Title: Cricetulus griseus Exosome component 10 isoform 1 (H671_2g6267) [A0A061IK77]

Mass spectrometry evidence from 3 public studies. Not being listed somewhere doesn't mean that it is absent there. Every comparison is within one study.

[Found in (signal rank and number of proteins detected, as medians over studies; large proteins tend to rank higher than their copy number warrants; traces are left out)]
V79 cells: no. 190 of 2200 (1 study)
CHO cells: no. 420 of 1100 (1 study)
CHO-K1 cells: no. 450 of 910 (1 study)